Salmo salar Alpha-1,4 glucan phosphorylase (pygma)

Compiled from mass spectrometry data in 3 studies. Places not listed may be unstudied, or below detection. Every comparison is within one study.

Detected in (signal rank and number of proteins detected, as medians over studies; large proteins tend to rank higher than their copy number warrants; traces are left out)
• foodcrust: rank 15 of 190 (1 study)
• medulla oblongata: rank 150 of 9100 (1 study)
• optic tectum: rank 190 of 9400 (1 study)
• telencephalon: rank 280 of 9700 (1 study)
• cerebellum: rank 320 of 9300 (1 study)
• blood serum: rank 80 of 440 (1 study)
• pituitary gland: rank 530 of 9400 (1 study)